# Macaca mulatta ARSA – Arylsulfatase A [F6ZZT5]

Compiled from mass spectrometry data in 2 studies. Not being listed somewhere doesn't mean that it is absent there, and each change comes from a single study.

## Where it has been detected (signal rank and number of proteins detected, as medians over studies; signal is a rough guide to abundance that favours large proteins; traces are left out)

* seminal plasma  no. 680 of 1600 (1 study)
* thyroid gland  no. 1700 of 5000 (1 study)
* cecum  no. 2600 of 6500 (1 study)
* ovary  no. 2500 of 4400 (1 study)
* femoral artery  no. 2200 of 3500 (1 study)
* frontal pole  no. 3000 of 6000 (1 study)
* adrenal gland  no. 4100 of 7100 (1 study)
* spleen  no. 4100 of 6400 (1 study)
* hypothalamus  no. 4200 of 6100 (1 study)